# Vipr1, Vasoactive intestinal polypeptide receptor 1, Mus musculus

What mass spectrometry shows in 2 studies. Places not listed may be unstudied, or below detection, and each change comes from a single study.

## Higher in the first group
* NPLC0393 vs no NPLC0393, both with CCl4 — liver of male C57BL/6 mice — 1.7x (n=3)

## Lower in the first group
* CCl4 vs olive oil control — liver of male C57BL/6 mice — 1.6x (n=3)

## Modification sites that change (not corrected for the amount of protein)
* S417 and/or S418 phosphorylation (P97751): norepinephrine (30 min) vs untreated — isolated pancreatic islets of mice — 1.4x lower (n=3)